**Arabidopsis thaliana TFIIA-S, Transcription initiation factor IIA subunit 2**

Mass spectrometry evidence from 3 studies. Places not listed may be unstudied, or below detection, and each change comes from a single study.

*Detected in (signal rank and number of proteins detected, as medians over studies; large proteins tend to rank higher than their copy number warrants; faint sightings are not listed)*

- seedling; #4000 of 6100 (1 study)
- whole plant; #7100 of 10000 (1 study)

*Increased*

- Arabidopsis thaliana plants; nitrogen starvation vs control with nitrogen, in atg5 knockout: 4.4× (n=4)
- Arabidopsis thaliana plants; nitrogen starvation vs control with nitrogen, in atg7 knockout: 6.8× (n=4)